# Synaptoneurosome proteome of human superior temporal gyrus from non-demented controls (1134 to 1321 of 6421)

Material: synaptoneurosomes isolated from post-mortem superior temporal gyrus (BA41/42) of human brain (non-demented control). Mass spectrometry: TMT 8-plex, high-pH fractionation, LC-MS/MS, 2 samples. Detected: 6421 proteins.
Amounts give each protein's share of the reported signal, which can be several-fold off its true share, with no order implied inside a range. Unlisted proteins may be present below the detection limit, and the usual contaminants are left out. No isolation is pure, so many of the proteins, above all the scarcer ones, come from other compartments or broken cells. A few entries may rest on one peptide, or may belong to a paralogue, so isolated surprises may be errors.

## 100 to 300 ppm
{"Symbol": "ABCB7", "Accession": "O75027", "Description": "Iron-sulfur clusters transporter ABCB7, mitochondrial", "Known location": "mitochondrion"}
{"Symbol": "ABCB8", "Accession": "Q9NUT2", "Description": "Mitochondrial potassium channel ATP-binding subunit", "Known location": "mitochondrion"}
{"Symbol": "ABCE1", "Accession": "P61221", "Description": "ATP-binding cassette sub-family E member 1", "Known location": "cytoplasm and mitochondrion"}
{"Symbol": "ABI2", "Accession": "Q9NYB9", "Description": "Abl interactor 2", "Known location": "cytoplasm and nucleus"}
{"Symbol": "ACAA1", "Accession": "P09110", "Description": "3-ketoacyl-CoA thiolase, peroxisomal", "Known location": "peroxisome"}
{"Symbol": "ACAD8", "Accession": "Q9UKU7", "Description": "Isobutyryl-CoA dehydrogenase, mitochondrial", "Known location": "mitochondrion"}
{"Symbol": "ACOT9", "Accession": "Q9Y305", "Description": "Acyl-coenzyme A thioesterase 9, mitochondrial", "Known location": "mitochondrion"}
{"Symbol": "ADGRL3", "Accession": "E7ESV6", "Description": "Adhesion G protein-coupled receptor L3", "Known location": ""}
{"Symbol": "AGPAT3", "Accession": "Q9NRZ7", "Description": "1-acyl-sn-glycerol-3-phosphate acyltransferase gamma", "Known location": "endoplasmic reticulum and nucleus"}
{"Symbol": "AJM1", "Accession": "C9J069", "Description": "Apical junction component 1 homolog", "Known location": "apical cell membrane and cell projection"}
{"Symbol": "AK4", "Accession": "P27144", "Description": "Adenylate kinase 4, mitochondrial", "Known location": "mitochondrion"}
{"Symbol": "ANXA11", "Accession": "Q6ICS0", "Description": "Annexin", "Known location": ""}
{"Symbol": "AP2S1", "Accession": "P53680", "Description": "AP-2 complex subunit sigma", "Known location": "cell membrane and membrane"}
{"Symbol": "APPL1", "Accession": "Q9UKG1", "Description": "DCC-interacting protein 13-alpha", "Known location": "early endosome membrane and nucleus"}
{"Symbol": "ARHGAP39", "Accession": "Q9C0H5", "Description": "Rho GTPase-activating protein 39", "Known location": "nucleus"}
{"Symbol": "ARHGEF12", "Accession": "Q9NZN5", "Description": "Rho guanine nucleotide exchange factor 12", "Known location": "cytoplasm and membrane"}
{"Symbol": "ASMTL", "Accession": "O95671", "Description": "Probable bifunctional dTTP/UTP pyrophosphatase/methyltransferase protein", "Known location": ""}
{"Symbol": "ATP5IF1", "Accession": "Q9UII2", "Description": "ATPase inhibitor, mitochondrial", "Known location": "mitochondrion"}
{"Symbol": "ATP6V0C", "Accession": "P27449", "Description": "V-type proton ATPase 16 kDa proteolipid subunit c", "Known location": "cytoplasmic vesicle and clathrin-coated vesicle membrane"}
{"Symbol": "B4DLN1", "Accession": "B4DLN1", "Description": "cDNA FLJ60124, highly similar to Mitochondrial dicarboxylate carrier", "Known location": ""}
{"Symbol": "BLVRA", "Accession": "P53004", "Description": "Biliverdin reductase A", "Known location": "cytoplasm and cytosol"}
{"Symbol": "BPNT1", "Accession": "O95861", "Description": "3'(2'),5'-bisphosphate nucleotidase 1", "Known location": ""}
{"Symbol": "C2CD2L", "Accession": "O14523", "Description": "Phospholipid transfer protein C2CD2L", "Known location": "endoplasmic reticulum and cell membrane"}
{"Symbol": "CAB39", "Accession": "Q9Y376", "Description": "Calcium-binding protein 39", "Known location": "cytoplasm"}
{"Symbol": "CACNA2D2", "Accession": "Q9NY47", "Description": "Voltage-dependent calcium channel subunit alpha-2/delta-2", "Known location": "membrane"}
{"Symbol": "CACNB1", "Accession": "Q02641", "Description": "Voltage-dependent L-type calcium channel subunit beta-1", "Known location": "cell membrane and sarcolemma"}
{"Symbol": "CADM1", "Accession": "Q9BY67", "Description": "Cell adhesion molecule 1", "Known location": "cell membrane and synapse"}
{"Symbol": "CALB2", "Accession": "P22676", "Description": "Calretinin", "Known location": "synapse and cell projection"}
{"Symbol": "CAMKK1", "Accession": "Q8N5S9", "Description": "Calcium/calmodulin-dependent protein kinase kinase 1", "Known location": "cytoplasm and nucleus"}
{"Symbol": "CD59", "Accession": "P13987", "Description": "CD59 glycoprotein", "Known location": "cell membrane and secreted"}
{"Symbol": "CDC42BPA", "Accession": "Q5VT25", "Description": "Serine/threonine-protein kinase MRCK alpha", "Known location": "cytoplasm and cell projection"}
{"Symbol": "CNKSR2", "Accession": "Q8WXI2", "Description": "Connector enhancer of kinase suppressor of ras 2", "Known location": "cytoplasm and membrane"}
{"Symbol": "COPG1", "Accession": "Q9Y678", "Description": "Coatomer subunit gamma-1", "Known location": "cytoplasm and Golgi"}
{"Symbol": "COPS2", "Accession": "P61201", "Description": "COP9 signalosome complex subunit 2", "Known location": "cytoplasm and nucleus"}
{"Symbol": "CRK", "Accession": "P46108", "Description": "Adapter molecule crk", "Known location": "cytoplasm and cell membrane"}
{"Symbol": "CSNK2B", "Accession": "P67870", "Description": "Casein kinase II subunit beta", "Known location": "nucleus"}
{"Symbol": "CTPS1", "Accession": "P17812", "Description": "CTP synthase 1", "Known location": "cytoplasm and cytosol"}
{"Symbol": "DCTN3", "Accession": "O75935", "Description": "Dynactin subunit 3", "Known location": "cytoplasm and cytoskeleton"}
{"Symbol": "DENR", "Accession": "O43583", "Description": "Density-regulated protein", "Known location": "cytoplasm"}
{"Symbol": "DHX30", "Accession": "Q7L2E3", "Description": "ATP-dependent RNA helicase DHX30", "Known location": "cytoplasm and mitochondrion"}
{"Symbol": "DIP2A", "Accession": "Q14689", "Description": "Disco-interacting protein 2 homolog A", "Known location": "cell membrane and mitochondrion"}
{"Symbol": "DIP2C", "Accession": "A0A0U1RQW6", "Description": "Disco-interacting protein 2 homolog C", "Known location": ""}
{"Symbol": "DIRAS1", "Accession": "O95057", "Description": "GTP-binding protein Di-Ras1", "Known location": "cell membrane"}
{"Symbol": "DMD", "Accession": "P11532", "Description": "Dystrophin", "Known location": "cell membrane and sarcolemma"}
{"Symbol": "DNAJA1", "Accession": "P31689", "Description": "DnaJ homolog subfamily A member 1", "Known location": "membrane and cytoplasm"}
{"Symbol": "DNAJB4", "Accession": "Q9UDY4", "Description": "DnaJ homolog subfamily B member 4", "Known location": "cytoplasm and cell membrane"}
{"Symbol": "DNM2", "Accession": "P50570", "Description": "Dynamin-2", "Known location": "cytoplasm and cytoskeleton"}
{"Symbol": "DOCK4", "Accession": "Q8N1I0", "Description": "Dedicator of cytokinesis protein 4", "Known location": "cell membrane and cell projection"}
{"Symbol": "DPP3", "Accession": "Q9NY33", "Description": "Dipeptidyl peptidase 3", "Known location": "cytoplasm and cytosol"}
{"Symbol": "DUSP3", "Accession": "P51452", "Description": "Dual specificity protein phosphatase 3", "Known location": "nucleus and cytoplasm"}
{"Symbol": "EARS2", "Accession": "Q5JPH6", "Description": "Nondiscriminating glutamyl-tRNA synthetase EARS2, mitochondrial", "Known location": "mitochondrion"}
{"Symbol": "EEF1B2", "Accession": "P24534", "Description": "Elongation factor 1-beta", "Known location": ""}
{"Symbol": "ELAVL2", "Accession": "Q12926", "Description": "ELAV-like protein 2", "Known location": ""}
{"Symbol": "ELOC", "Accession": "Q15369", "Description": "Elongin-C", "Known location": "nucleus"}
{"Symbol": "ENPP6", "Accession": "Q6UWR7", "Description": "Glycerophosphocholine cholinephosphodiesterase ENPP6", "Known location": "cell membrane"}
{"Symbol": "EPS15", "Accession": "P42566", "Description": "Epidermal growth factor receptor substrate 15", "Known location": "cytoplasm and cell membrane"}
{"Symbol": "ERO1A", "Accession": "Q96HE7", "Description": "ERO1-like protein alpha", "Known location": "endoplasmic reticulum and Golgi"}
{"Symbol": "ESYT1", "Accession": "Q9BSJ8", "Description": "Extended synaptotagmin-1", "Known location": "endoplasmic reticulum and cell membrane"}
{"Symbol": "EXOC1", "Accession": "Q9NV70", "Description": "Exocyst complex component 1", "Known location": "midbody and midbody ring"}
{"Symbol": "EXOC4", "Accession": "Q96A65", "Description": "Exocyst complex component 4", "Known location": "midbody and midbody ring"}
{"Symbol": "FABP5/FABP5P3", "Accession": "Q01469", "Description": "Fatty acid-binding protein 5", "Known location": "cytoplasm and nucleus"}
{"Symbol": "FBXO2", "Accession": "Q9UK22", "Description": "F-box only protein 2", "Known location": "cytoplasm and microsome membrane"}
{"Symbol": "FECH", "Accession": "P22830", "Description": "Ferrochelatase, mitochondrial", "Known location": "mitochondrion"}
{"Symbol": "FKBP3", "Accession": "Q00688", "Description": "Peptidyl-prolyl cis-trans isomerase FKBP3", "Known location": "nucleus"}
{"Symbol": "GABBR1", "Accession": "Q9UBS5", "Description": "Gamma-aminobutyric acid type B receptor subunit 1", "Known location": "cell membrane and postsynaptic cell membrane"}
{"Symbol": "GAD1", "Accession": "Q99259", "Description": "Glutamate decarboxylase 1", "Known location": ""}
{"Symbol": "GAPVD1", "Accession": "Q14C86", "Description": "GTPase-activating protein and VPS9 domain-containing protein 1", "Known location": "membrane and endosome"}
{"Symbol": "GJA1", "Accession": "P17302", "Description": "Gap junction alpha-1 protein", "Known location": "cell membrane and cell junction"}
{"Symbol": "GNB2", "Accession": "P62879", "Description": "Guanine nucleotide-binding protein G(I)/G(S)/G(T) subunit beta-2", "Known location": "cytoplasm and perinuclear region"}
{"Symbol": "GNG3", "Accession": "P63215", "Description": "Guanine nucleotide-binding protein G(I)/G(S)/G(O) subunit gamma-3", "Known location": "cell membrane"}
{"Symbol": "GNPDA1", "Accession": "P46926", "Description": "Glucosamine-6-phosphate deaminase 1", "Known location": "cytoplasm"}
{"Symbol": "GOLGA3", "Accession": "Q08378", "Description": "Golgin subfamily A member 3", "Known location": "cytoplasm and Golgi"}
{"Symbol": "GPC1", "Accession": "P35052", "Description": "Glypican-1", "Known location": "cell membrane and endosome"}
{"Symbol": "GPSM1", "Accession": "Q86YR5", "Description": "G-protein-signaling modulator 1", "Known location": "cytoplasm and cytosol"}
{"Symbol": "GRIA1", "Accession": "P42261", "Description": "Glutamate receptor 1", "Known location": "cell membrane and endoplasmic reticulum"}
{"Symbol": "GRIN2B", "Accession": "Q13224", "Description": "Glutamate receptor ionotropic, NMDA 2B", "Known location": "cell membrane and postsynaptic cell membrane"}
{"Symbol": "GSPT1", "Accession": "P15170", "Description": "Eukaryotic peptide chain release factor GTP-binding subunit ERF3A", "Known location": ""}
{"Symbol": "HAGH", "Accession": "Q16775", "Description": "Hydroxyacylglutathione hydrolase, mitochondrial", "Known location": "mitochondrion and cytoplasm"}
{"Symbol": "HBD", "Accession": "P02042", "Description": "Hemoglobin subunit delta", "Known location": ""}
{"Symbol": "HIBCH", "Accession": "Q6NVY1", "Description": "3-hydroxyisobutyryl-CoA hydrolase, mitochondrial", "Known location": "mitochondrion"}
{"Symbol": "HSD17B10", "Accession": "Q99714", "Description": "3-hydroxyacyl-CoA dehydrogenase type-2", "Known location": "mitochondrion"}
{"Symbol": "INPP4A", "Accession": "Q96PE3", "Description": "Inositol polyphosphate-4-phosphatase type I A", "Known location": "early endosome membrane and recycling endosome membrane"}
{"Symbol": "ISCU", "Accession": "Q9H1K1", "Description": "Iron-sulfur cluster assembly enzyme ISCU", "Known location": "mitochondrion and cytoplasm"}
{"Symbol": "ITGB8", "Accession": "P26012", "Description": "Integrin beta-8", "Known location": "cell membrane"}
{"Symbol": "IVD", "Accession": "P26440", "Description": "Isovaleryl-CoA dehydrogenase, mitochondrial", "Known location": "mitochondrion"}
{"Symbol": "JAM3", "Accession": "Q9BX67", "Description": "Junctional adhesion molecule C", "Known location": "cell membrane and cell junction"}
{"Symbol": "JUP", "Accession": "P14923", "Description": "Junction plakoglobin", "Known location": "cell junction and adherens junction"}
{"Symbol": "LARS1", "Accession": "Q9P2J5", "Description": "Leucine--tRNA ligase, cytoplasmic", "Known location": "cytoplasm"}
{"Symbol": "LRRC57", "Accession": "Q8N9N7", "Description": "Leucine-rich repeat-containing protein 57", "Known location": "membrane"}
{"Symbol": "MAP2K2", "Accession": "P36507", "Description": "Dual specificity mitogen-activated protein kinase kinase 2", "Known location": "cytoplasm and membrane"}
{"Symbol": "MAP2K4", "Accession": "P45985", "Description": "Dual specificity mitogen-activated protein kinase kinase 4", "Known location": "cytoplasm and nucleus"}
{"Symbol": "MAPK10", "Accession": "P53779", "Description": "Mitogen-activated protein kinase 10", "Known location": "cytoplasm and membrane"}
{"Symbol": "MBLAC2", "Accession": "Q68D91", "Description": "Acyl-coenzyme A thioesterase MBLAC2", "Known location": "endoplasmic reticulum and cell membrane"}
{"Symbol": "MIF", "Accession": "P14174", "Description": "Macrophage migration inhibitory factor", "Known location": "secreted and cytoplasm"}
{"Symbol": "MLEC", "Accession": "Q14165", "Description": "Malectin", "Known location": "endoplasmic reticulum"}
{"Symbol": "MRAS", "Accession": "O14807", "Description": "Ras-related protein M-Ras", "Known location": "cell membrane"}
{"Symbol": "MROH1", "Accession": "Q8NDA8", "Description": "Maestro heat-like repeat-containing protein family member 1", "Known location": "lysosome"}
{"Symbol": "MTMR1", "Accession": "Q13613", "Description": "Phosphatidylinositol-3-phosphate phosphatase MTMR1", "Known location": "cell membrane and cytoplasm"}
{"Symbol": "NAMPT", "Accession": "P43490", "Description": "Nicotinamide phosphoribosyltransferase", "Known location": "nucleus and cytoplasm"}
{"Symbol": "NAXE", "Accession": "Q8NCW5", "Description": "NAD(P)H-hydrate epimerase", "Known location": "mitochondrion and secreted"}
{"Symbol": "NBAS", "Accession": "A2RRP1", "Description": "NBAS subunit of NRZ tethering complex", "Known location": "cytoplasm and endoplasmic reticulum"}
{"Symbol": "NCALD", "Accession": "P61601", "Description": "Neurocalcin-delta", "Known location": ""}
{"Symbol": "NDUFA3", "Accession": "O95167", "Description": "NADH dehydrogenase [ubiquinone] 1 alpha subcomplex subunit 3", "Known location": "mitochondrion"}
{"Symbol": "NDUFAF2", "Accession": "Q8N183", "Description": "NADH dehydrogenase [ubiquinone] 1 alpha subcomplex assembly factor 2", "Known location": "mitochondrion"}
{"Symbol": "NDUFS4", "Accession": "O43181", "Description": "NADH dehydrogenase [ubiquinone] iron-sulfur protein 4, mitochondrial", "Known location": "mitochondrion"}
{"Symbol": "NDUFS5", "Accession": "O43920", "Description": "NADH dehydrogenase [ubiquinone] iron-sulfur protein 5", "Known location": "mitochondrion"}
{"Symbol": "NDUFV3", "Accession": "P56181", "Description": "NADH dehydrogenase [ubiquinone] flavoprotein 3, mitochondrial", "Known location": "mitochondrion"}
{"Symbol": "NECAP1", "Accession": "A0A1W2PRM0", "Description": "Adaptin ear-binding coat-associated protein 1", "Known location": ""}
{"Symbol": "NEDD8", "Accession": "Q15843", "Description": "Ubiquitin-like protein NEDD8", "Known location": "nucleus"}
{"Symbol": "NIPSNAP3A", "Accession": "Q9UFN0", "Description": "Protein NipSnap homolog 3A", "Known location": "cytoplasm and cytosol"}
{"Symbol": "NLN", "Accession": "Q9BYT8", "Description": "Neurolysin, mitochondrial", "Known location": "mitochondrion and cytoplasm"}
{"Symbol": "NPTXR", "Accession": "O95502", "Description": "Neuronal pentraxin receptor", "Known location": "membrane"}
{"Symbol": "NRGN", "Accession": "Q92686", "Description": "Neurogranin", "Known location": ""}
{"Symbol": "NSFL1C", "Accession": "Q9UNZ2", "Description": "NSFL1 cofactor p47", "Known location": "nucleus and Golgi"}
{"Symbol": "NTRK2", "Accession": "Q16620", "Description": "BDNF/NT-3 growth factors receptor", "Known location": "cell membrane and endosome membrane"}
{"Symbol": "OSBPL1A", "Accession": "Q9BXW6", "Description": "Oxysterol-binding protein-related protein 1", "Known location": "late endosome"}
{"Symbol": "PDE1B", "Accession": "Q01064", "Description": "Dual specificity calcium/calmodulin-dependent 3',5'-cyclic nucleotide phosphodiesterase 1B", "Known location": "cytoplasm and cytosol"}
{"Symbol": "PDIA6", "Accession": "Q15084", "Description": "Protein disulfide-isomerase A6", "Known location": "endoplasmic reticulum and cell membrane"}
{"Symbol": "PFKFB2", "Accession": "O60825", "Description": "6-phosphofructo-2-kinase/fructose-2,6-bisphosphatase 2", "Known location": ""}
{"Symbol": "PIP4K2C", "Accession": "Q8TBX8", "Description": "Phosphatidylinositol 5-phosphate 4-kinase type-2 gamma", "Known location": "endoplasmic reticulum and cytoplasm"}
{"Symbol": "PITPNB", "Accession": "P48739", "Description": "Phosphatidylinositol transfer protein beta isoform", "Known location": "Golgi and endoplasmic reticulum"}
{"Symbol": "PKP4", "Accession": "Q99569", "Description": "Plakophilin-4", "Known location": "cell junction and desmosome"}
{"Symbol": "PLCL2", "Accession": "Q9UPR0", "Description": "Inactive phospholipase C-like protein 2", "Known location": "cytoplasm"}
{"Symbol": "PLPP3", "Accession": "O14495", "Description": "Phospholipid phosphatase 3", "Known location": "cell membrane and basolateral cell membrane"}
{"Symbol": "PLXNB1", "Accession": "O43157", "Description": "Plexin-B1", "Known location": "cell membrane and secreted"}
{"Symbol": "PMPCA", "Accession": "Q10713", "Description": "Mitochondrial-processing peptidase subunit alpha", "Known location": "mitochondrion"}
{"Symbol": "PPP1R21", "Accession": "Q6ZMI0", "Description": "Protein phosphatase 1 regulatory subunit 21", "Known location": "early endosome"}
{"Symbol": "PPP2R2A", "Accession": "P63151", "Description": "Serine/threonine-protein phosphatase 2A 55 kDa regulatory subunit B alpha isoform", "Known location": ""}
{"Symbol": "PRKAR1A", "Accession": "P10644", "Description": "cAMP-dependent protein kinase type I-alpha regulatory subunit", "Known location": "cell membrane"}
{"Symbol": "PRPS1", "Accession": "P60891", "Description": "Ribose-phosphate pyrophosphokinase 1", "Known location": ""}
{"Symbol": "PRRT3", "Accession": "Q5FWE3", "Description": "Proline-rich transmembrane protein 3", "Known location": "membrane"}
{"Symbol": "PSIP1", "Accession": "O75475", "Description": "PC4 and SFRS1-interacting protein", "Known location": "nucleus"}
{"Symbol": "PSMA4", "Accession": "P25789", "Description": "Proteasome subunit alpha type-4", "Known location": "cytoplasm and nucleus"}
{"Symbol": "PSMD6", "Accession": "Q15008", "Description": "26S proteasome non-ATPase regulatory subunit 6", "Known location": ""}
{"Symbol": "RAB12", "Accession": "Q6IQ22", "Description": "Ras-related protein Rab-12", "Known location": "recycling endosome membrane and lysosome"}
{"Symbol": "RAB39B", "Accession": "Q96DA2", "Description": "Ras-related protein Rab-39B", "Known location": "cell membrane and cytoplasmic vesicle membrane"}
{"Symbol": "RABGEF1", "Accession": "Q9UJ41", "Description": "Rab5 GDP/GTP exchange factor", "Known location": "cytoplasm and early endosome"}
{"Symbol": "RABGGTA", "Accession": "Q92696", "Description": "Geranylgeranyl transferase type-2 subunit alpha", "Known location": ""}
{"Symbol": "RAP1GAP", "Accession": "P47736", "Description": "Rap1 GTPase-activating protein 1", "Known location": "Golgi"}
{"Symbol": "RAP2A", "Accession": "P10114", "Description": "Ras-related protein Rap-2a", "Known location": "midbody and cell projection"}
{"Symbol": "RAPGEF4", "Accession": "Q8WZA2", "Description": "Rap guanine nucleotide exchange factor 4", "Known location": "cytoplasm and membrane"}
{"Symbol": "RCN2", "Accession": "Q14257", "Description": "Reticulocalbin-2", "Known location": "endoplasmic reticulum"}
{"Symbol": "RFTN1", "Accession": "Q14699", "Description": "Raftlin", "Known location": "cell membrane and cytoplasm"}
{"Symbol": "RGS7", "Accession": "P49802", "Description": "Regulator of G-protein signaling 7", "Known location": "cytoplasm and cytosol"}
{"Symbol": "RHOT1", "Accession": "Q8IXI2", "Description": "Mitochondrial Rho GTPase 1", "Known location": "mitochondrion"}
{"Symbol": "RPL11", "Accession": "P62913", "Description": "Large ribosomal subunit protein uL5", "Known location": "nucleus and nucleolus"}
{"Symbol": "RPL13", "Accession": "P26373", "Description": "Large ribosomal subunit protein eL13", "Known location": "cytoplasm"}
{"Symbol": "RPS3A", "Accession": "P61247", "Description": "Small ribosomal subunit protein eS1", "Known location": "cytoplasm and nucleus"}
{"Symbol": "RUVBL1", "Accession": "Q9Y265", "Description": "RuvB-like 1", "Known location": "nucleus and nucleoplasm"}
{"Symbol": "RUVBL2", "Accession": "Q9Y230", "Description": "RuvB-like 2", "Known location": "nucleus and nucleoplasm"}
{"Symbol": "SCN2B", "Accession": "O60939", "Description": "Sodium channel regulatory subunit beta-2", "Known location": "cell membrane and cell projection"}
{"Symbol": "SEC24C", "Accession": "P53992", "Description": "Protein transport protein Sec24C", "Known location": "cytoplasmic vesicle and copii-coated vesicle membrane"}
{"Symbol": "SEC31A", "Accession": "O94979", "Description": "Protein transport protein Sec31A", "Known location": "cytoplasm and cytoplasmic vesicle"}
{"Symbol": "SEPTIN6", "Accession": "Q14141", "Description": "Septin-6", "Known location": "cytoplasm and cytoskeleton"}
{"Symbol": "SGTA", "Accession": "O43765", "Description": "Small glutamine-rich tetratricopeptide repeat-containing protein alpha", "Known location": "cytoplasm and nucleus"}
{"Symbol": "SLC25A20", "Accession": "O43772", "Description": "Mitochondrial carnitine/acylcarnitine carrier protein", "Known location": "mitochondrion"}
{"Symbol": "SLC25A24", "Accession": "Q6NUK1", "Description": "Mitochondrial adenyl nucleotide antiporter SLC25A24", "Known location": "mitochondrion"}
{"Symbol": "SNX3", "Accession": "O60493", "Description": "Sorting nexin-3", "Known location": "early endosome and cytoplasmic vesicle"}
{"Symbol": "SPART", "Accession": "Q8N0X7", "Description": "Spartin", "Known location": "cytoplasm and midbody"}
{"Symbol": "SPECC1", "Accession": "Q5M775", "Description": "Cytospin-B", "Known location": "nucleus and membrane"}
{"Symbol": "SPG7", "Accession": "Q9UQ90", "Description": "Mitochondrial inner membrane m-AAA protease component paraplegin", "Known location": "mitochondrion"}
{"Symbol": "STX7", "Accession": "O15400", "Description": "Syntaxin-7", "Known location": "early endosome membrane"}
{"Symbol": "STXBP6", "Accession": "Q8NFX7", "Description": "Syntaxin-binding protein 6", "Known location": "cytoplasm and membrane"}
{"Symbol": "SYNPR", "Accession": "Q8TBG9", "Description": "Synaptoporin", "Known location": "cytoplasmic vesicle and secretory vesicle"}
{"Symbol": "SYT2", "Accession": "Q8N9I0", "Description": "Synaptotagmin-2", "Known location": "cytoplasmic vesicle and secretory vesicle"}
{"Symbol": "TAOK1", "Accession": "Q7L7X3", "Description": "Serine/threonine-protein kinase TAO1", "Known location": "cytoplasm"}
{"Symbol": "TBC1D10B", "Accession": "Q4KMP7", "Description": "TBC1 domain family member 10B", "Known location": "cytoplasm and cell membrane"}
{"Symbol": "TBC1D9B", "Accession": "Q66K14", "Description": "TBC1 domain family member 9B", "Known location": "membrane"}
{"Symbol": "TBCA", "Accession": "O75347", "Description": "Tubulin-specific chaperone A", "Known location": "cytoplasm and cytoskeleton"}
{"Symbol": "TENM4", "Accession": "Q6N022", "Description": "Teneurin-4", "Known location": "cell membrane and cell projection"}
{"Symbol": "THNSL1", "Accession": "Q8IYQ7", "Description": "Threonine synthase-like 1", "Known location": ""}
{"Symbol": "THOP1", "Accession": "P52888", "Description": "Thimet oligopeptidase", "Known location": "cytoplasm"}
{"Symbol": "TIPRL", "Accession": "O75663", "Description": "TIP41-like protein", "Known location": "cytoplasm"}
{"Symbol": "TOMM40", "Accession": "O96008", "Description": "Mitochondrial import receptor subunit TOM40 homolog", "Known location": "mitochondrion"}
{"Symbol": "TPT1", "Accession": "P13693", "Description": "Translationally-controlled tumor protein", "Known location": "cytoplasm"}
{"Symbol": "TRAPPC9", "Accession": "Q96Q05", "Description": "Trafficking protein particle complex subunit 9", "Known location": "Golgi and endoplasmic reticulum"}
{"Symbol": "TSC1", "Accession": "Q92574", "Description": "Hamartin", "Known location": "lysosome and cytoplasm"}
{"Symbol": "TSC2", "Accession": "P49815", "Description": "Tuberin", "Known location": "lysosome and cytoplasm"}
{"Symbol": "TXNL1", "Accession": "O43396", "Description": "Thioredoxin-like protein 1", "Known location": "cytoplasm and nucleus"}
{"Symbol": "UBA6", "Accession": "A0AVT1", "Description": "Ubiquitin-like modifier-activating enzyme 6", "Known location": ""}
{"Symbol": "UBE2V1", "Accession": "Q13404", "Description": "Ubiquitin-conjugating enzyme E2 variant 1", "Known location": "nucleus"}
{"Symbol": "VAC14", "Accession": "Q08AM6", "Description": "Protein VAC14 homolog", "Known location": "endosome membrane and microsome membrane"}
{"Symbol": "VPS13D", "Accession": "Q5THJ4", "Description": "Intermembrane lipid transfer protein VPS13D", "Known location": ""}
{"Symbol": "VPS26B", "Accession": "Q4G0F5", "Description": "Vacuolar protein sorting-associated protein 26B", "Known location": "cytoplasm and membrane"}
{"Symbol": "VPS33B", "Accession": "Q9H267", "Description": "Vacuolar protein sorting-associated protein 33B", "Known location": "late endosome membrane and lysosome"}
{"Symbol": "WARS1", "Accession": "P23381", "Description": "Tryptophan--tRNA ligase, cytoplasmic", "Known location": "cytoplasm"}
{"Symbol": "YKT6", "Accession": "O15498", "Description": "Synaptobrevin homolog YKT6", "Known location": "cytoplasm and cytosol"}
{"Symbol": "ZZEF1", "Accession": "O43149", "Description": "Zinc finger ZZ-type and EF-hand domain-containing protein 1", "Known location": ""}